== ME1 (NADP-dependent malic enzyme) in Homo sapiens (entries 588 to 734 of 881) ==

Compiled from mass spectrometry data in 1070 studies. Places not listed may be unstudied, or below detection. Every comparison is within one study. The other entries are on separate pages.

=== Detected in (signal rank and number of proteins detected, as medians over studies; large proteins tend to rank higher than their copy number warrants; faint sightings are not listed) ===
- prostate cancer organoids	#4200 of 7100 (1 study)
- neural stem cells	#4700 of 8400 (2 studies, 4600 to 4800)
- OCI-AML2 cells	#4000 of 6100 (1 study)
- hESC-derived organoids	#4400 of 7200 (1 study)
- embryonic stem cells	#5000 of 9000 (3 studies, 1700 to 5300)
- U2OS cells	#5100 of 8800 (2 studies, 5000 to 5100)
- trophectoderm-like cells	#5100 of 8600 (1 study)
- NCI-H929 cells	#5100 of 8500 (1 study)
- NALM-6 cells	#5000 of 8100 (1 study)
- Jurkat cells	#4900 of 7500 (1 study)
- SEM cells	#5300 of 8100 (1 study)

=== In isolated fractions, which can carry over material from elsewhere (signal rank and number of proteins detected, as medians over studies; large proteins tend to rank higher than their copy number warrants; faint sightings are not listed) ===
- retina, lysis buffer extract	#130 of 4400 (1 study)
- LS1034 cells, culture medium	#240 of 5700 (1 study)
- DiFi cells, supermeres	#110 of 1100 (2 studies, 56 to 160)
- fibroblasts, cytosol (Homo sapiens with Murine respirovirus)	#310 of 5900 (1 study)
- retina, RIPA buffer extract	#270 of 4600 (1 study)
- KM12L4a cells, culture medium	#210 of 2700 (1 study)
- fibroblasts, cytosol	#320 of 6100 (1 study)
- MHCC97L cells, culture medium	#140 of 1100 (1 study)
- iPSC-derived astrocytes, culture medium	#250 of 3100 (1 study)
- Brodmann area 39 cortex, sarkosyl-insoluble fraction	#170 of 1200 (1 study)
- adipocytes, culture medium	#190 of 1600 (1 study)
- lens, urea-insoluble fraction	#100 of 400 (1 study)
- lung cancer cell lines, culture medium	#330 of 4100 (1 study)
- PC-3 cells, extracellular vesicles	#360 of 3600 (1 study)
- Caco-2 cells, culture medium	#270 of 2000 (1 study)
- A549 cells, culture medium	#330 of 2900 (2 studies)
- hippocampus, lysis buffer extract	#420 of 4300 (1 study)
- SW480 cells, culture medium	#460 of 5100 (1 study)
- Huh7 cells, cytoplasm	#570 of 5700 (1 study)
- HEK293 cells, cytosol	#440 of 3500 (1 study)
- colorectal cancer cell lines, culture medium	#480 of 4100 (1 study)
- pancreatic ductal adenocarcinoma cells, secretome	#420 of 3100 (1 study)
- 3D bone model, culture medium	#370 of 2300 (1 study)
- mesenchymal stromal cells, extracellular vesicles	#370 of 2200 (1 study)
- HCT116 cells, cytoplasm	#430 of 3000 (2 studies, 340 to 520)
- SUIT-2 cells, culture medium	#350 of 1900 (1 study)
- cancer-associated fibroblasts, culture medium	#540 of 4100 (1 study)
- HNSCC cell lines, culture medium	#470 of 3000 (1 study)
- hippocampus, RIPA buffer extract	#560 of 4200 (1 study)
- brain, total lysate	#290 of 1100 (1 study)
- LNCaP cells, extracellular vesicles	#540 of 3800 (1 study)
- spinal cord, synaptoneurosomes	#650 of 5500 (1 study)
- bronchoalveolar lavage fluid, depleted of abundant proteins	#370 of 1700 (1 study)
- MCF-7 cells, extracellular vesicles	#450 of 2300 (2 studies, 430 to 460)
- H2228 cells, culture medium	#350 of 1300 (1 study)
- angular gyrus, Sarkosyl-soluble fraction	#620 of 4000 (1 study)
- blood serum, depleted of abundant proteins	#340 of 1200 (1 study)
- DiFi cells, extracellular nanoparticles	#360 of 1300 (1 study)
- Huh7 cells, culture medium	#380 of 1400 (1 study)
- HCT116 cells, culture medium	#500 of 2500 (1 study)
- white matter, extracellular vesicles	#600 of 3500 (1 study)
- HCC4018 cells, culture medium	#390 of 1500 (1 study)
- HPDE cells, culture medium	#470 of 2000 (1 study)
- A549 cells, late endosomes (Homo sapiens with Influenza A virus)	#910 of 7200 (1 study)
- pancreatic cancer cell lines, culture medium	#700 of 4100 (1 study)
- myotubes, culture medium	#550 of 2500 (1 study)
- NCI-H2081 cells, culture medium	#420 of 1400 (1 study)
- MEG-01 cells, secretome	#540 of 2300 (1 study)
- MIA PaCa-2 cells, soluble fraction	#540 of 2000 (1 study)
- MDA-MB-231 cells, culture medium	#650 of 2800 (2 studies, 610 to 690)
- engineered vascular tissue, soluble extract	#1100 of 8100 (1 study)
- IMR-90 cells, soluble fraction	#1200 of 7100 (1 study)
- HEK293 cells, culture medium	#740 of 2500 (1 study)
- HEK293F cells, cytosol	#810 of 2900 (1 study)
- nasal epithelial cells, mucus	#960 of 4000 (1 study)
- foreskin fibroblasts, cytoplasm	#1200 of 5900 (1 study)
- bronchial epithelial cells, mucus	#960 of 4000 (1 study)
- cerebral cortex, synaptoneurosomes	#1100 of 5400 (1 study)
- HEK293 cells, soluble fraction	#1000 of 4300 (1 study)
- A549 cells, early endosomes (Homo sapiens with Influenza A virus)	#1300 of 7400 (1 study)
- colorectal cancer organoids, culture medium	#950 of 3700 (1 study)
- BEAS-2B cells, cytoplasm	#980 of 3800 (1 study)
- HEK293F cells, cytoplasm	#1300 of 5700 (1 study)
- HBEC34-KT cells, culture medium	#1400 of 5000 (1 study)
- angular gyrus, sarkosyl-insoluble fraction	#1800 of 7500 (1 study)
- engineered vascular tissue, ECM-enriched extract (guanidine)	#2100 of 7800 (1 study)

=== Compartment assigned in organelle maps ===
- cytosol	NCI-H1568 cells, Flp-In 293 cells, HEK293 cells, SGBS adipocytes, iNeurons, iPSC-CMs, CFBE41o- cells, A549 cells

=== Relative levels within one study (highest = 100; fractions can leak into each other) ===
- prostate cancer cell lines 100, pleura cancer cell lines 95, esophagus cancer cell lines 91, kidney cancer cell lines 85, down to haematopoietic and lymphoid cancer cell lines 19
- HCC1937 cells 100, HCC1954 cells 90, SK-BR-3 cells 88, LCC2 cells 76, down to HCC1569 cells 35
- BT-20 cells 100, HCC1419 cells 95, HCC38 cells 67, MDA-MB-157 cells 67, down to T47D cells 20
- HCC1937 cells 100, MDA-MB-468 cells 62, HCC2157 cells 50, MDA-MB-231 cells 44, down to MDA-MB-453 cells 18
- hepatic stellate cells 100, liver sinusoidal endothelial cells 78, Kupffer cells 17, hepatocytes 8
- foreskin fibroblasts 100, induced pluripotent stem cells 38, embryoid bodies 27
- HT-29 cells 100, induced pluripotent stem cells 30, RKO cells 7
- foreskin fibroblasts 100, embryonic stem cells 57, embryoid bodies 43
- foreskin fibroblasts 100, embryonic stem cells 59, embryoid bodies 47
- Caki-2 cells 100, A-498 cells 99, ACHN cells 81, Caki-1 cells 30
- MDA-MB-415 cells 100, BT-20 cells 61, HCC1937 cells 30, MCF7 cells 17, down to T47D cells 2
- ME-1 cells 100, NB4 cells 29, SD-1 cells 24, Mono-Mac-6 cells 21, down to HL-60 cells 2
- COG-LL-356h cells 100, CCRF-SB cells 88, SEM cells 54, BE-13 cells 28, down to SUP-B15 cells 6
- SU.86.86 cells 100, TT cells 89, COR-L24 cells 46, KYSE-270 cells 32
- foreskin fibroblasts 100, 2102Ep cells 30
- iPSC-derived endothelial cells 100, HUVEC 57, induced pluripotent stem cells 19
- fractions of trophectoderm stem cells: extracellular vesicles 100, whole 47
- SK-N-AS cells 100, CAL-33 cells 96, HEK293T cells 23, Jurkat cells 3
- adipocytes 100, white adipose tissue 63, stromal vascular fraction 12
- HCT116 cells 100, RPE1 cells 48, HEK293T cells 20, U2OS cells 5
- HuH-1 cells 100, SNU-387 cells 44, HuH-6 cells 41, PLC/PRF/5 cells 40, down to HepG2 cells 1
- A431 cells 100, LPS141 cells 83, MCF7 cells 63, NCI-H2030 cells 53, down to K562 cells 18
- HPAC cells 100, Panc 10.05 cells 79, MIA PaCa-2 cells 76, PANC-1 cells 71, down to AsPC-1 cells 2
- A549 cells 100, GAMG cells 49, MCF7 cells 41, LNCaP cells 36, down to HepG2 cells 1
- HuH-1 cells 100, SNU-387 cells 43, Huh-6 cells 41, PLC/PRF/5 cells 39, down to HepG2 cells 1
- NCI-H1437 cells culture medium 100, NCI-H1975 cells culture medium 21, NCI-H23 cells culture medium 5
- pancreatic stellate cells 100, PANC-1 cells 43, PANC-1 and stellate cell co-culture 41
- SK-OV-3 cells 100, NIH:OVCAR-3 cells 90, CaOV3 cells 75, JHOC-5 cells 71, down to IGROV1 cells 18
- fractions of neural stem cells: cytosol 100, whole 76, nucleus 14
- NOMO-1 cells 100, K562 cells 60, MOLM-16 cells 15
- fractions of MDA-MB-231 cells: large extracellular vesicles 100, blebbisomes 58, motile vesicles 53, small extracellular vesicles 18

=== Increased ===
- human A1847 ovarian cancer cells; thalidomide-degrader-resistant vs parental: 2-fold (n=4)
- human A375 melanoma cells; riboflavin-deficient vs 1 µM riboflavin medium, 96 h: 1.6-fold (n=5)
- human A375 melanoma cells; riboflavin-deficient vs 1 µM riboflavin medium, 144 h: 1.9-fold (n=5)
- adrenal gland tissue from children; adrenocortical tumour vs normal adrenal tissue: 1.7-fold (n=32)
- albumin-depleted amniotic fluid from pregnant women; about 26 weeks vs about 20 weeks of gestation: 1.3-fold (n=7)
- albumin-depleted amniotic fluid from pregnant women; about 31-33 weeks vs about 20 weeks of gestation: 1.5-fold (n=7)
- primary B cells isolated from human peripheral blood and cultured; EBV infection (14 days) vs uninfected: 2.7-fold (n=3)
- primary B cells isolated from human peripheral blood and cultured; EBV infection (28 days) vs uninfected: 8.5-fold (n=3)
- blood plasma fractions of elderly patients after depletion of abundant proteins; activated platelet-rich plasma vs platelet-poor plasma: 4.2-fold (n=32)
- human BT474 breast cancer cells; 20 µM E2 vs untreated: 2.2-fold (n=4)
- human Calu-3 cells; SARS-CoV-2 infection (24 h) vs mock: 1.4-fold (n=3)
- engineered cardiac microtissues from human embryonic stem cell-derived cardiomyocytes and fibroblasts; hESC-macrophage engraftment vs no macrophages, day 3: 1.8-fold (n=7)
- human colon cancer epithelial cells in culture; PCM554 vs control: 1.7-fold (n=3)
- differentiated epithelial cells of human colon organoids grown in vitro vs stem cells of human colon organoids grown in vitro; differentiated cells vs stem cells: 2-fold (n=3)
- human CRL-1620 brain cancer cells; Plasmax vs EMEM culture medium: 2.4-fold (n=3)
- cultured human cells; covalent PIN1 inhibitor CL41 vs DMSO: 1.9-fold (n=2)
- cultured human cells; covalent PIN1 inhibitor CL71 vs DMSO: 1.9-fold (n=2)
- cultured human cells; covalent PIN1 inhibitor CL74 vs DMSO: 1.7-fold (n=2)
- adipocytes differentiated in culture from stromal vascular fraction cells of human subcutaneous adipose tissue; rosiglitazone vs solvent control: 18-fold (n=7)
- conditioned medium of human DiFi colorectal cancer cells; 3D bioreactor vs 2D plate culture, exomeres: 2.4-fold (n=3)
- conditioned medium of human DiFi colorectal cancer cells; 3D bioreactor vs 2D plate culture, supermeres: 3.3-fold (n=3)
- pan-cytokeratin-positive keratinocytes laser-microdissected from FFPE skin biopsies of people; toxic epidermal necrolysis vs healthy skin: 2.5-fold (n=5)
- human HCT116 colorectal cancer cells; BRG1 knockout after 8 months vs early time point: 1.5-fold (n=2)
- human HCT116 colorectal carcinoma cells; auranofin vs untreated control: 3-fold (n=3)
- human HCT116 cells with auxin-inducible degron-tagged UPF1; auxin-induced UPF1 depletion (24 h) vs DMSO: 1.6-fold (n=4)
- human HEK293 cells; MRPS31 knockout vs wild type: 1.9-fold (n=4)
- human HEK293 cells; ATP5F1B knockout vs wild type: 1.6-fold (n=3)
- human HEK293 cells; SDHA knockout vs control: 1.8-fold (n=3)
- human HEK293T cells; MLN4924 (2 µM, 24 h) vs DMSO: 1.7-fold (n=3)
- human HEK293T cells; DMAC1 knockout vs wild type: 1.5-fold (n=3)
- immature hepatocytes (day 16 of differentiation) derived from human embryonic stem cells; HNF4A DNA-binding domain deletion vs wild type, at day 16: 1.9-fold (n=4)
- human HT-1080 fibrosarcoma cells; RSL3 vs vehicle (DMSO): 1.3-fold (n=3)
- human HT-1080 cells; PSTK knockout vs wild type: 1.9-fold (n=5)
- human HT-1080 cells; PSTK knockout vs wild type, both treated with BSO: 2.1-fold (n=5)
- human hTERT RPE-1 retinal pigment epithelial cells; ionizing radiation-induced senescence vs proliferating cells: 2.3-fold (n=4)
- human Huh7 cells; 10 µM DUBTAC A1 (48 h) vs DMSO: 1.9-fold (n=3)
- proliferative early-passage human IMR90 lung fibroblasts; Inflachromene (5 days) vs untreated: 2.5-fold (n=3)
- proliferative early-passage human IMR90 lung fibroblasts; serum starvation (0.01% FBS, 1 day) vs complete medium: 2.6-fold (n=3)